Trypanosoma brucei Tb927.8.3150 T-complex protein 1, gamma subunit, putative [Tb927.8.3150:mRNA-p1]

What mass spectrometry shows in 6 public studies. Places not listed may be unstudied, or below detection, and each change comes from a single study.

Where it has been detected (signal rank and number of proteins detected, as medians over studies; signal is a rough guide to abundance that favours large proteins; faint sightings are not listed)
* bloodstream form; #120 of 3900 (1 study)
* cultured cells; #200 of 3700 (4 studies, 32 to 270)

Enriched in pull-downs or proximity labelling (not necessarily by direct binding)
* TbVPS23 pull-down vs untagged control pull-down, in anti-GFP pull-downs from cryomilled Trypanosoma brucei cells: 4.7x (n=2)